40S ribosomal protein S12 (CTHT_0070080), Chaetomium thermophilum [G0SHH9]

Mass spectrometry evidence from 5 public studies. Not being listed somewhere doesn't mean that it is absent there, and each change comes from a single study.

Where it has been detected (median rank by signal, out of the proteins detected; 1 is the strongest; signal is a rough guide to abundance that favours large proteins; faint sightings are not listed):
- cultured cells | no. 130 of 5000 (1 study)
- mycelium | no. 420 of 3700 (1 study)

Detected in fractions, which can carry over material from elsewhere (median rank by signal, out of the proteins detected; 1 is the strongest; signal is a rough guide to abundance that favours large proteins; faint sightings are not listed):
- cultured cells, high-molecular-weight SEC fractions | no. 80 of 3000 (1 study)

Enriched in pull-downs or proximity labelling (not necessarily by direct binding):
- IgG-Sepharose TAP pull-outs from mycelium of Chaetomium thermophilum; Naa15 pull-down vs untagged wild-type control: 2.8-fold (n=3)
- ribosome-pellet fraction of anti-FLAG pull-downs from Chaetomium thermophilum membranes; SND3-TwinStrep/CCDC47-FLAG pull-down vs wild-type control pull-down, both in the ribosome-pellet fraction: 2.3-fold (n=4)